Title: 40S ribosomal protein S3 (CTHT_0026360) in Chaetomium thermophilum

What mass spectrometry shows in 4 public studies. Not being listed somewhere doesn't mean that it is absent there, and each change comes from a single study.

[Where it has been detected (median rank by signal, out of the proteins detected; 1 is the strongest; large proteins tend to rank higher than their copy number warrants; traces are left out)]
cultured cells	#21 of 5000 (1 study)
mycelium	#180 of 3700 (1 study)

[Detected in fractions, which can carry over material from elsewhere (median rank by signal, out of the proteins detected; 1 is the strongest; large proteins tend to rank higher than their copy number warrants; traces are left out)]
cultured cells, high-molecular-weight SEC fractions	#36 of 3000 (1 study)

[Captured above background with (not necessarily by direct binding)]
Naa15 pull-down vs untagged wild-type control [IgG-Sepharose TAP pull-outs from mycelium of Chaetomium thermophilum]: 3.7-fold (n=3)